== Mus musculus Nonsense-mediated mRNA decay factor SMG7 (Smg7) ==

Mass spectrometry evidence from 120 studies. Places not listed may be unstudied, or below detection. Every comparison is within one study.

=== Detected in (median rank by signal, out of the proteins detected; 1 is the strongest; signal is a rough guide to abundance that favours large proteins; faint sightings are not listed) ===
primary neurons	rank 930 of 9200 (1 study)
mini-oocytes	rank 1700 of 6000 (1 study)
testis	rank 2300 of 8300 (2 studies, 890 to 3700)
E0771 cells	rank 2200 of 6000 (1 study)
spermatogonia	rank 2400 of 5900 (2 studies, 1700 to 3100)
Th17 cells	rank 2500 of 6000 (1 study)
full-grown oocytes	rank 2100 of 4200 (1 study)
ML-1 cells	rank 2800 of 7000 (1 study)
blood progenitor cells	rank 3000 of 8300 (1 study)
spermatocytes	rank 2800 of 7000 (1 study)
pluripotent stem cells	rank 3100 of 7000 (1 study)
MH22a cells	rank 3000 of 6300 (1 study)
soleus muscle	rank 2700 of 4800 (1 study)
Neuro-2a cells	rank 3400 of 7200 (2 studies, 2500 to 4200)
CD8+ T cells	rank 3300 of 6900 (6 studies, 2900 to 4400)
activated B cells	rank 3500 of 7800 (2 studies, 3400 to 3600)
embryonic stem cells	rank 2900 of 5300 (17 studies, middle half 2700 to 3500)
B16-F10 cells	rank 3500 of 7400 (1 study)
lymph node T cells	rank 3400 of 7000 (1 study)
round spermatids	rank 3500 of 7000 (1 study)
MutuDC cells	rank 3500 of 6400 (1 study)
glomeruli	rank 4300 of 9700 (1 study)
IMG microglial cells	rank 3900 of 7700 (2 studies, 3000 to 4800)
activated CD4+ T cells	rank 3100 of 4800 (1 study)
naive CD4+ T cells	rank 3000 of 4500 (1 study)
gastruloids	rank 3200 of 5000 (1 study)
Th2 cells	rank 3900 of 7200 (2 studies, 3700 to 4100)
podocytes	rank 4000 of 7400 (1 study)
NSC-34 cells	rank 3700 of 6300 (1 study)
cortical neurons	rank 4300 of 8600 (1 study)
mIMCD3 cells	rank 3500 of 5400 (1 study)
colon epithelial cells	rank 4200 of 7700 (1 study)
CD4+ T cells	rank 4000 of 7200 (4 studies, 1700 to 4800)
MIN6 cells	rank 4500 of 8300 (1 study)
CGR8 cells	rank 3800 of 6000 (1 study)
anterior presomitic mesoderm	rank 4300 of 7500 (1 study)
retina	rank 4300 of 7500 (2 studies, 3800 to 4800)
spinal cord macrophages	rank 4600 of 8400 (1 study)
cytotoxic T cells	rank 4100 of 6800 (2 studies, 3700 to 4500)
somites	rank 4400 of 7500 (1 study)
B cells	rank 4200 of 7000 (2 studies, 4200 to 4300)
posterior presomitic mesoderm	rank 4400 of 7400 (1 study)
N9 microglia	rank 4100 of 6300 (1 study)
hippocampus	rank 4200 of 6500 (3 studies, 2800 to 4800)
brain	rank 5000 of 9400 (3 studies, 4200 to 5500)
kidney	rank 4800 of 8700 (2 studies, 4000 to 5600)
liver	rank 4700 of 8300 (8 studies, middle half 2200 to 5800)
embryonic fibroblasts	rank 4500 of 7300 (8 studies, middle half 4200 to 4800)
head	rank 4000 of 5800 (1 study)
bone marrow-derived macrophages	rank 4700 of 7800 (1 study)
T cells	rank 4500 of 6800 (2 studies, 4000 to 5000)
muscle stem cells	rank 4500 of 6900 (1 study)
cortical astrocytes	rank 4500 of 6500 (1 study)
NIH-3T3 cells	rank 4600 of 6800 (1 study)
C2C12 cells	rank 4800 of 7200 (1 study)
cerebral cortex	rank 5300 of 8600 (1 study)
brain endothelial cells	rank 4900 of 7200 (1 study)
microglia	rank 5000 of 7400 (1 study)
subcutaneous adipose tissue	rank 5500 of 8700 (1 study)
Hepa 1-6 cells	rank 5200 of 7800 (1 study)
visceral adipose tissue	rank 5700 of 8700 (1 study)
hepatoma cells	rank 5700 of 8600 (1 study)
kidney glomerulus	rank 6000 of 8800 (1 study)
lung	rank 6600 of 9700 (1 study)

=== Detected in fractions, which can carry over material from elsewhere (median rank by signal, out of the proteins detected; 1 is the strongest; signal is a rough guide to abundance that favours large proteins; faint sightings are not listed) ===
bone marrow, cytoplasm	rank 2000 of 7300 (1 study)

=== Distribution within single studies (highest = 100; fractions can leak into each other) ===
blastocyst 100, morula 79, 8-cell embryo 63, MII oocytes 28

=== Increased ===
8-cell embryo vs 4-cell embryo, in mouse oocytes and preimplantation embryos: quantified only in 8-cell (n=3)
LPS + IL-4 stimulation vs naive, in primary B cells from mouse lymph nodes, activated in culture: 3.1x (n=3)
activated vs naive, in primary B cells from mouse lymph nodes: 1.7x (n=3)
LPS and IL-4 (24 h) vs naive, in CD19+ B cells sorted from lymph nodes of adult C57BL/6 mice: 1.6x (n=3)
anti-CD40 + IL-4 (40 h) vs naive, in B cells purified from lymph nodes of adult C57BL/6 mice: 1.7x (n=3)
anti-IgM + IL-4 (40 h) vs naive, in B cells purified from lymph nodes of adult C57BL/6 mice: 1.7x (n=3)
LPS (10 ng/ml, 24 h) vs untreated, in bone marrow-derived macrophages differentiated in vitro with M-CSF from C57BL/6J mice: 1.6x (n=4)
ethanol vs untreated, in wild-type cells, in mouse kidney medullary (KM) cells: quantified only in WT EtOH (n=3)
ethanol vs untreated, in Bbs4 knockout cells, in mouse kidney medullary (KM) cells: quantified only in Bbs4 KO EtOH (n=3)
4F mini-oocytes (day 21) vs in vivo fully grown oocytes, in oocyte-like cells (mini-oocytes) induced in culture from mouse embryonic stem cells vs fully grown oocytes collected from ovaries of mice: 2.1x (n=3)
8F mini-oocytes (day 21) vs in vivo fully grown oocytes, in oocyte-like cells (mini-oocytes) induced in culture from mouse embryonic stem cells vs fully grown oocytes collected from ovaries of mice: 1.7x (n=3)
postnatal day 5 vs day 2, in oocytes isolated from mouse ovaries: 1.6x (n=6)
Ube2h conditional knockout (Vav1-Cre) vs wild type, in sorted blood reticulocytes of mice: 1.4x (n=3)
Maea conditional knockout (Vav1-Cre) vs wild type, in sorted blood reticulocytes of mice: 1.6x (n=2)

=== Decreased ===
MYCi361 vs untreated, both activated, in primary B cells from mouse lymph nodes: 1.6x (n=3)
72 h of epiblast-like cell induction vs untreated, in mouse embryonic stem cells (E14TG2a) differentiated towards epiblast-like cells: 1.7x (n=4)
epiblast-like cells (48 h differentiation) vs naive embryonic stem cells, both wild type, in epiblast-like cells differentiated for 48 h from mouse J1 embryonic stem cells vs naive mouse J1 embryonic stem cells cultured in 2i/LIF: 1.6x (n=3)
late 1-cell embryo vs MII oocyte, in mouse oocytes and preimplantation embryos: quantified only in MII oocyte (n=3)
postnatal day 15 vs day 10, in oocytes isolated from mouse ovaries: 2.3x (n=6)

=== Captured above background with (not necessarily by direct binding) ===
Homer1 turboID vs cytosolic turboID, in streptavidin pull-downs of biotinylated proteins from mouse cortical neurons: 2.1x (n=2)
Myc-BirA*-TRIM9 deltaRING pull-down vs Myc-BirA* alone, in streptavidin pull-downs of biotinylated proteins from cultured mouse embryonic cortical neurons: 3.6x (n=2)
Myc-BirA*-TRIM67 deltaRING pull-down vs Myc-BirA* alone, in streptavidin pull-downs of biotinylated proteins from cultured mouse embryonic cortical neurons: 4.9x (n=2)
BirA*-Roquin-1 pull-down vs BirA* alone, in streptavidin pull-downs of BirA*-fusion proximity labeling in mouse embryonic fibroblasts (MEFs): 36x (n=4)
FLAG-Eif4a2 isoform 1 pull-down vs empty FLAG vector, in anti-FLAG pull-downs from Eif4a2-knockout mouse embryonic stem cells: quantified only in Eif4a2 iso1 (n=3)
FLAG-Eif4a2 PTC pull-down vs empty FLAG vector, in anti-FLAG pull-downs from Eif4a2-knockout mouse embryonic stem cells: quantified only in Eif4a2 PTC (n=3)
Homer1 intrabody-TurboID vs control TurboID, in biotinylated proteins captured from hippocampal CA1 pyramidal neurons of mice: 5.5x (n=4)
BirA*-TRIP6 proximity labelling vs BirA* alone, in streptavidin pull-downs of biotinylated proteins from mouse im-PSC-C2 pancreatic fibroblasts: 3.2x (n=3)
TurboID-TTP pull-down vs TurboID alone, both after LPS for 4 h, in streptavidin pull-downs of biotinylated proteins from mouse RAW264.7 macrophage cells expressing TurboID: 2.8x (n=3)
PSD-targeted TurboID vs no TurboID, in streptavidin pull-downs from somatosensory cortex of Tlx3-Cre mice (layer 5 IT neurons): quantified only in Tlx3 PSD (n=2)
PSD-targeted TurboID vs no TurboID, in streptavidin pull-downs from somatosensory cortex of Sim1-Cre mice (layer 5 PT neurons): quantified only in Sim1 PSD (n=2)

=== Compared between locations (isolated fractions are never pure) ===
nucleus vs whole cell input, in mouse neural stem cells: 1.9x lower (n=4)

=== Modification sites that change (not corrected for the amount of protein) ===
S533 phosphorylation (Q5RJH6): 4OHT induction of cRAF-ErT2 (2 h) vs non-induced, both with DMSO, in Erk1-knockout, Erk2-null mouse embryonic stem cells expressing analogue-sensitive Erk2 Q103A and inducible cRAF-ErT2: 3.2x higher (n=3)
S533 phosphorylation (Q5RJH6): 1-NM-PP1 vs DMSO pretreatment, both with 4OHT induction, in Erk1-knockout, Erk2-null mouse embryonic stem cells expressing analogue-sensitive Erk2 Q103A and inducible cRAF-ErT2: 2.5x lower (n=3)
S732 phosphorylation (Q5RJH6): insulin stimulation vs no insulin, both untreated, in 3T3-L1 adipocytes differentiated in culture from fibroblasts: 2.4x higher (n=4)
S732 phosphorylation (Q5RJH6): insulin (100 nM, 10 min) vs no insulin, in control cells, in mouse 3T3-L1 adipocytes differentiated in culture: 1.8x higher (n=6)
S732 phosphorylation (Q5RJH6): insulin (100 nM, 10 min) vs no insulin, in MPQ-treated cells, in mouse 3T3-L1 adipocytes differentiated in culture: 1.7x higher (n=4)
S732 phosphorylation (Q5RJH6): JAK2 V617F vs wild-type JAK2, both untreated, in mouse Ba/F3 pro-B cells expressing JAK2: 3.5x higher (n=4)
S732 phosphorylation (Q5RJH6): EPO vs untreated, wild-type JAK2, in mouse Ba/F3 pro-B cells expressing JAK2: 3.2x higher (n=4)
S732 phosphorylation (Q5RJH6): ruxolitinib and EPO vs EPO alone, wild-type JAK2, in mouse Ba/F3 pro-B cells expressing JAK2: 4.2x lower (n=4)
S759 phosphorylation (Q5RJH6): 4OHT induction of cRAF-ErT2 (2 h) vs non-induced, both with DMSO, in Erk1-knockout, Erk2-null mouse embryonic stem cells expressing analogue-sensitive Erk2 Q103A and inducible cRAF-ErT2: 1.8x higher (n=3)
Y771 phosphotyrosine (Q5RJH6): Fgfr2 lacking exon 18 vs full-length Fgfr2, in mouse NMuMG mammary epithelial cells stably expressing the indicated construct: 1.7x lower (n=3)